**SLC20A2 – Phosphate transporter, Sus scrofa**

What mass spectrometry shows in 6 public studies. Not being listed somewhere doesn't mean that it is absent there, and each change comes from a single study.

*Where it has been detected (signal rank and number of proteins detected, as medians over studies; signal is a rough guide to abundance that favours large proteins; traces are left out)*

- pancreatic ductal organoids [#2500 of 8300 (1 study)]
- right ventricle [#2400 of 5000 (1 study)]
- right atrium [#2500 of 5200 (1 study)]
- left atrium [#2600 of 5200 (1 study)]
- anterior pituitary cells [#2900 of 6400 (1 study)]
- cerebral cortex [#2500 of 4600 (1 study)]
- left ventricle [#2700 of 5000 (1 study)]
- longissimus dorsi muscle [#3000 of 5100 (1 study)]
- caudate nucleus [#3500 of 5100 (1 study)]
- liver [#3800 of 5600 (1 study)]